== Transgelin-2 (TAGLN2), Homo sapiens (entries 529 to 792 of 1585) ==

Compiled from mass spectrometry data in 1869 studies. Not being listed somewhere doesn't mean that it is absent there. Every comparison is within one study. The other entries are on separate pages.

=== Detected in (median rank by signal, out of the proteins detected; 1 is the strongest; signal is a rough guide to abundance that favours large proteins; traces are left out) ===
- A549 cells (Homo sapiens with Human adenovirus C serotype 5): rank 250 of 5600 (1 study)
- LNCaP-abl cells: rank 140 of 1900 (1 study)
- adrenal gland: rank 270 of 6300 (3 studies, 81 to 1100)
- cortex-derived Silk-Ovarioids: rank 81 of 580 (1 study)
- choroid plexus organoids: rank 270 of 6300 (1 study)
- ACHN cells: rank 200 of 3400 (1 study)
- pancreatic neuroendocrine neoplasm: rank 280 of 7000 (1 study)
- acute myeloid leukemia cells: rank 220 of 4300 (1 study)
- A549-ACE2 cells: rank 260 of 5700 (3 studies, 56 to 940)
- SK-HEP-1 cells: rank 210 of 3600 (1 study)
- tonsil: rank 210 of 3600 (2 studies, 93 to 320)
- differentiated SH-SY5Y cells: rank 120 of 1300 (1 study)
- LS1034 cells: rank 300 of 7900 (1 study)
- Caco-2 cells: rank 230 of 4500 (7 studies, 85 to 850)
- SupT1 cells: rank 160 of 2300 (1 study)
- Flp-In 293 cells: rank 300 of 7700 (1 study)
- kidney cortex: rank 200 of 3100 (3 studies, 89 to 450)
- breast: rank 170 of 2300 (6 studies, 83 to 230)
- HK-2 cells: rank 240 of 4600 (2 studies, 200 to 280)
- LN-229 cells: rank 160 of 2000 (2 studies, 75 to 240)
- nasal epithelium ALI culture (Homo sapiens with Severe acute respiratory syndrome coronavirus 2): rank 230 of 4300 (1 study)
- JJN-3 cells: rank 330 of 8400 (1 study)
- tumor: rank 280 of 6200 (1 study)
- NBL-S cells: rank 220 of 3900 (1 study)
- urinary bladder: rank 200 of 3100 (2 studies, 160 to 240)
- inner foreskin: rank 87 of 580 (1 study)
- QH cells: rank 220 of 3500 (1 study)
- HFE cells: rank 150 of 1700 (1 study)
- HSC-6 cells: rank 210 of 3200 (1 study)
- SCC-25 cells: rank 210 of 3300 (1 study)
- colon submucosa/wall: rank 200 of 3000 (1 study)
- astrocytes (Homo sapiens with Human immunodeficiency virus 1 with Severe acute respiratory syndrome coronavirus 2): rank 270 of 5600 (1 study)
- iPSC-derived astrocytes (Homo sapiens with JC polyomavirus): rank 320 of 7600 (1 study)
- ovarian clear cell carcinoma cells: rank 290 of 6100 (1 study)
- SNU-C5 cells (Homo sapiens with Escherichia coli): rank 360 of 9100 (1 study)
- subcutaneous adipose tissue: rank 210 of 3100 (4 studies, 94 to 310)
- urothelial tumor cells: rank 230 of 3700 (1 study)
- SNU-C5 cells: rank 340 of 8000 (1 study)
- maternal-fetal contact region: rank 130 of 1200 (1 study)
- left atrium: rank 270 of 5300 (1 study)
- Huh-7 Lunet cells: rank 200 of 2700 (1 study)
- exocrine pancreas: rank 290 of 5800 (2 studies, 170 to 410)
- medulloblastoma tumor: rank 350 of 8300 (1 study)
- BPH1 cells: rank 150 of 1600 (1 study)
- liver perfusate: rank 50 of 170 (1 study)
- diffuse intrinsic pontine glioma cells: rank 200 of 2600 (1 study)
- SK-N-BE(2) cells (Homo sapiens with Human alphaherpesvirus 3): rank 290 of 5600 (1 study)
- iPSC-derived astrocytes: rank 320 of 6800 (4 studies, 25 to 1000)
- 3D intestinal model (Homo sapiens with Entamoeba histolytica): rank 140 of 1200 (1 study)
- bronchoalveolar lavage fluid: rank 170 of 1800 (5 studies, 68 to 350)
- RMG-1 cells: rank 200 of 2500 (1 study)
- KM12SM cells: rank 320 of 6700 (1 study)
- MelJuSo cells: rank 280 of 5000 (2 studies, 100 to 460)
- circulating osteoprogenitor cells: rank 210 of 2900 (1 study)
- colon mucosa: rank 240 of 3700 (4 studies, 110 to 870)
- patient-derived glioblastoma cells: rank 250 of 4100 (1 study)
- nasal secretions: rank 150 of 1400 (1 study)
- SW48 cells: rank 230 of 3400 (1 study)
- Ewing sarcoma cells: rank 340 of 7300 (1 study)
- kidney tubulointerstitium: rank 330 of 6800 (1 study)
- Hs 766T cells: rank 200 of 2400 (2 studies, 95 to 300)
- medulloblastoma: rank 350 of 7700 (2 studies, 330 to 380)
- urothelial tumoroids: rank 250 of 3800 (1 study)
- 293T cells: rank 300 of 5400 (2 studies, 190 to 410)
- NB1 cells: rank 370 of 8300 (2 studies, 55 to 690)
- LN-18 cells: rank 200 of 2300 (1 study)
- OMM2.5 cells: rank 240 of 3400 (1 study)
- OCI-Ly1 cells: rank 370 of 7900 (1 study)
- umbilical artery: rank 92 of 500 (1 study)
- MNT-1 cells: rank 310 of 5800 (2 studies, 200 to 430)
- testis: rank 320 of 5700 (1 study)
- GSC456 glioblastoma stem cells: rank 350 of 7000 (1 study)
- 3D intestinal model: rank 140 of 1100 (1 study)
- WM-266-4 cells: rank 210 of 2500 (1 study)
- meninges: rank 220 of 2800 (2 studies, 130 to 320)
- UM-UC-3 cells: rank 280 of 4100 (2 studies, 170 to 380)
- sural nerve: rank 130 of 920 (1 study)
- dermis: rank 180 of 1800 (2 studies, 160 to 200)
- uterine fluid: rank 210 of 2400 (1 study)
- thyroid: rank 190 of 1900 (3 studies, 180 to 690)
- occipital artery: rank 280 of 4200 (1 study)
- mural thrombus: rank 180 of 1700 (1 study)
- 293T cells (Homo sapiens with Severe acute respiratory syndrome coronavirus 2): rank 380 of 7600 (1 study)
- EGI-1 cells: rank 340 of 5800 (1 study)
- HSMM-C3 cells: rank 290 of 4100 (1 study)
- hESC-derived organoids: rank 380 of 7200 (1 study)
- neutrophils: rank 240 of 2900 (5 studies, 23 to 660)
- NCI-H660 cells: rank 440 of 9500 (1 study)
- placenta barrier model: rank 380 of 7000 (1 study)
- pancreas: rank 270 of 3600 (6 studies, 180 to 400)
- bronchoalveolar lavage fluid (Homo sapiens with Severe acute respiratory syndrome coronavirus 2): rank 120 of 720 (1 study)
- DLD-1 cells: rank 310 of 4600 (7 studies, 150 to 720)
- olfactory mucosa: rank 260 of 3300 (1 study)
- SUIT-2 cells: rank 220 of 2300 (2 studies, 190 to 250)
- pericytes: rank 370 of 6500 (1 study)
- differentiated neurons: rank 260 of 3200 (1 study)
- HFF cells infected with parasites (Toxoplasma gondii with Homo sapiens): rank 300 of 4000 (1 study)
- cartilage chondrocytes: rank 260 of 3100 (1 study)
- NUGC cells: rank 220 of 2200 (1 study)
- cervical squamous cell carcinoma cells: rank 380 of 6300 (1 study)
- epiretinal membrane: rank 160 of 1200 (1 study)
- right atrium: rank 350 of 5200 (2 studies, 280 to 420)
- BE(2)-C cells: rank 350 of 5400 (2 studies, 260 to 440)
- reticulocytes: rank 160 of 1200 (1 study)
- internal thoracic artery endothelial cells: rank 270 of 3000 (1 study)
- NLF cells: rank 290 of 3600 (1 study)
- prostate: rank 240 of 2500 (5 studies, 230 to 280)
- gingival crevicular fluid (Homo sapiens with microbial community): rank 240 of 2500 (1 study)
- embryoid bodies: rank 420 of 7200 (1 study)
- glioblastoma tumor: rank 280 of 3100 (1 study)
- kidney perfusate: rank 89 of 310 (1 study)
- high-grade glioma: rank 300 of 3500 (2 studies, 200 to 390)
- pancreatic β-like cell spheroids: rank 250 of 2400 (1 study)
- monocyte-derived macrophages: rank 300 of 3400 (11 studies, middle half 150 to 350)
- 2-cell embryo: rank 400 of 6100 (1 study)
- sonicate fluid: rank 220 of 1900 (2 studies, 200 to 250)
- bladder cancer cell lines: rank 360 of 4900 (1 study)
- kidney stone: rank 100 of 400 (1 study)
- breast lobules: rank 160 of 900 (1 study)
- uterosacral ligament: rank 150 of 870 (1 study)
- SW1463 cells: rank 490 of 8600 (1 study)
- kidney: rank 280 of 2700 (10 studies, middle half 220 to 300)
- skull bone marrow: rank 360 of 4300 (1 study)
- meningioma: rank 180 of 1100 (3 studies, 99 to 200)
- PL45 cells: rank 270 of 2500 (1 study)
- left ventricle: rank 390 of 5000 (5 studies, 300 to 760)
- anus: rank 280 of 2600 (1 study)
- Ramos cells: rank 370 of 4500 (5 studies, 130 to 440)
- iPSC-derived microglia: rank 380 of 4800 (4 studies, 310 to 780)
- vagina (microbial community with Homo sapiens): rank 130 of 520 (1 study)
- trigeminal ganglion: rank 270 of 2300 (1 study)
- brainstem organoids: rank 310 of 3000 (1 study)
- abdominal aorta: rank 140 of 600 (1 study)
- TT cells: rank 500 of 8100 (1 study)
- KM12C cells: rank 460 of 6800 (1 study)
- pelvis bone marrow: rank 420 of 5500 (1 study)
- lymph node perfusate: rank 220 of 1500 (1 study)
- HCT-15 cells: rank 440 of 5900 (2 studies, 210 to 660)
- primary hepatocytes: rank 400 of 4900 (3 studies, 370 to 570)
- nasal mucosa: rank 280 of 2400 (2 studies, 180 to 380)
- peripheral nerve: rank 120 of 450 (1 study)
- monocytes (Homo sapiens with Zika virus): rank 310 of 2800 (1 study)
- jejunum: rank 74 of 160 (1 study)
- intermediate monocytes: rank 370 of 4100 (1 study)
- intestine: rank 280 of 2400 (2 studies, 160 to 400)
- ileal surface epithelium: rank 190 of 1100 (1 study)
- lymphoblastoid cells: rank 350 of 3600 (2 studies, 140 to 560)
- MKN cells: rank 280 of 2200 (1 study)
- naive pluripotent stem cells: rank 380 of 4300 (1 study)
- decidua: rank 260 of 1900 (1 study)
- HepaRG cells: rank 280 of 2200 (3 studies, 130 to 290)
- iPSC-derived myoblasts: rank 450 of 5700 (1 study)
- hippocampal graft (Homo sapiens with Mus musculus): rank 520 of 7600 (1 study)
- skin tumor: rank 350 of 3500 (2 studies, 200 to 510)
- hepatocyte spheroids: rank 340 of 3200 (3 studies, 190 to 660)
- MCF7 and T47D cells: rank 520 of 7400 (1 study)
- gingival epithelial cells: rank 200 of 1100 (1 study)
- iPS cells: rank 350 of 3400 (5 studies, 210 to 530)
- iPSC-derived cardiomyocyte differentiation culture: rank 400 of 4400 (1 study)
- craniopharyngioma: rank 370 of 3600 (1 study)
- exhaled breath condensate (Homo sapiens with Mycobacterium tuberculosis): rank 97 of 240 (1 study)
- HCCLM3 cells: rank 480 of 5800 (1 study)
- retina: rank 400 of 4100 (2 studies, 220 to 580)
- thrombus: rank 260 of 1800 (2 studies, 88 to 440)
- small intestine epithelium: rank 190 of 890 (1 study)
- visceral adipose tissue: rank 300 of 2300 (3 studies, 84 to 340)
- KKU-100 cells: rank 72 of 130 (1 study)
- WI-38 cells: rank 320 of 2500 (1 study)
- OE33 cells: rank 440 of 4600 (2 studies, 150 to 720)
- NUGC-4 cells: rank 320 of 2300 (1 study)
- prostate tumor xenograft: rank 250 of 1500 (1 study)
- prostate cancer organoids: rank 550 of 7100 (1 study)
- embryo: rank 230 of 1200 (1 study)
- tumor-associated macrophages: rank 460 of 4700 (2 studies, 390 to 540)
- T-ALL cells: rank 470 of 4800 (2 studies, 290 to 650)
- Ewing sarcoma xenograft tumors (Homo sapiens with Mus musculus): rank 510 of 5600 (1 study)
- temporal artery: rank 440 of 4200 (1 study)
- germinal vesicle oocytes: rank 530 of 6000 (1 study)
- MKN45 cells: rank 340 of 2400 (1 study)
- blood neutrophils: rank 420 of 3800 (9 studies, middle half 270 to 590)
- Patu-T cells: rank 360 of 2800 (1 study)
- vertebra bone marrow: rank 510 of 5400 (1 study)
- CHME3 cells: rank 420 of 3800 (1 study)
- pheochromocytoma cells: rank 410 of 3600 (1 study)
- SW1710 cells: rank 350 of 2500 (1 study)
- Huh7 cells (Homo sapiens with Dengue virus): rank 300 of 1800 (1 study)
- H460 cells: rank 480 of 4800 (2 studies, 200 to 770)
- differentiated neural progenitor cells: rank 540 of 5900 (1 study)
- lung fibroblasts on scaffold: rank 140 of 390 (1 study)
- liver spheroids: rank 440 of 3700 (2 studies, 320 to 560)
- neural stem cells: rank 670 of 8400 (2 studies, 470 to 870)
- vertebra: rank 560 of 5700 (1 study)
- iris: rank 390 of 2800 (1 study)
- brain: rank 530 of 5100 (3 studies, 380 to 790)
- myospheres: rank 370 of 2500 (1 study)
- iPSC-derived dopaminergic neurons: rank 700 of 8800 (1 study)
- blood: rank 230 of 950 (3 studies, 190 to 340)
- VM-Cub-1 cells: rank 370 of 2400 (1 study)
- exhaled breath condensate: rank 120 of 270 (1 study)
- PEO1 cells: rank 600 of 6300 (1 study)
- saliva: rank 190 of 640 (14 studies, middle half 160 to 280)
- right atrial appendage: rank 480 of 3900 (1 study)
- metastatic pancreatic ductal adenocarcinoma tumor: rank 640 of 7000 (1 study)
- AML blasts: rank 590 of 5800 (2 studies, 74 to 1100)
- intracranial artery: rank 160 of 420 (1 study)
- HEK293T cells (Homo sapiens with Human immunodeficiency virus 1): rank 240 of 890 (1 study)
- colon cancer cells: rank 620 of 6100 (1 study)
- cytotrophoblast progenitor cells: rank 420 of 2900 (1 study)
- sputum: rank 250 of 960 (5 studies, 160 to 620)
- teratoma: rank 470 of 3400 (1 study)
- neuroblastoma cells: rank 320 of 1600 (3 studies, 35 to 1000)
- skeletal muscle interstitial fluid: rank 160 of 380 (1 study)
- iPSC-derived cardiomyocytes: rank 570 of 4600 (8 studies, middle half 410 to 1000)
- proximal tubular epithelial cells: rank 670 of 6400 (1 study)
- HCT116 cells: rank 600 of 5100 (32 studies, middle half 450 to 800)
- SU-DIPGXIII cells: rank 430 of 2600 (1 study)
- tubulointerstitium: rank 300 of 1300 (1 study)
- SK-MEL-28 cells: rank 710 of 7000 (2 studies, 520 to 890)
- pelvis: rank 630 of 5400 (1 study)
- iPSC-derived retinal pigment epithelium: rank 740 of 7600 (1 study)
- outer annulus fibrosus: rank 330 of 1500 (1 study)
- MEL202 R625G-DEG cells: rank 760 of 7900 (1 study)
- cerebral organoids: rank 650 of 5700 (8 studies, middle half 560 to 820)
- ovary: rank 520 of 3600 (2 studies, 360 to 670)
- ventricular zone: rank 440 of 2600 (1 study)
- Ishikawa cells: rank 640 of 5400 (2 studies, 290 to 990)
- glioblastoma stem cells: rank 480 of 2900 (2 studies, 150 to 800)
- iPSC-derived midbrain progenitor cells: rank 720 of 6700 (1 study)
- heart left ventricle: rank 490 of 3100 (5 studies, 250 to 620)
- lens: rank 260 of 880 (2 studies, 220 to 310)
- red blood cells: rank 200 of 490 (7 studies, 82 to 270)
- frontal lobe: rank 490 of 3000 (1 study)
- jaw bone: rank 120 of 190 (1 study)
- hair shaft: rank 190 of 440 (1 study)
- Flp-In T-REx 293 cells: rank 820 of 8300 (1 study)
- mammary epithelial and breast cancer cell lines: rank 590 of 4300 (1 study)
- skull: rank 590 of 4200 (2 studies, 530 to 660)
- dorsal subventricular zone: rank 250 of 770 (1 study)
- bone marrow reticulocytes: rank 380 of 1700 (1 study)
- induced neurons: rank 720 of 5900 (5 studies, 160 to 1300)
- HBLAK cells: rank 460 of 2400 (1 study)
- MO3.13 cells: rank 420 of 2000 (3 studies, 56 to 500)
- olfactory bulb: rank 520 of 3000 (2 studies, 340 to 710)
- iPSC-derived macrophages: rank 640 of 4500 (4 studies, 110 to 1300)
- UPMM2 cells: rank 520 of 3000 (1 study)
- liver: rank 650 of 4700 (21 studies, middle half 420 to 870)
- surgical drain fluid: rank 390 of 1700 (1 study)
- inner limiting membrane: rank 250 of 670 (1 study)
- KCNR cells: rank 900 of 8700 (1 study)
- adipocytes: rank 590 of 3700 (2 studies, 490 to 690)
- KM12 cells: rank 720 of 5500 (2 studies, 140 to 1300)
- cervix: rank 210 of 460 (1 study)
- liver microtissues: rank 350 of 1300 (1 study)
- RC-K8 cells: rank 870 of 7800 (1 study)
- stem cell-derived cardiomyocyte aggregates: rank 620 of 4000 (1 study)
- LUHMES cells: rank 680 of 4700 (2 studies, 410 to 950)
- 3D bone model: rank 580 of 3300 (1 study)
- neural progenitor cells: rank 630 of 4000 (6 studies, 360 to 3400)
- interventricular septum: rank 740 of 5400 (1 study)
- Huh7 cells (Homo sapiens with SARS coronavirus): rank 820 of 6500 (1 study)
- MDA-MB-435 cells: rank 460 of 2000 (1 study)
- LNCaP cells: rank 730 of 5000 (8 studies, middle half 380 to 1400)
- drain fluid: rank 400 of 1500 (1 study)
- induced pluripotent stem cells: rank 870 of 7000 (20 studies, middle half 660 to 1300)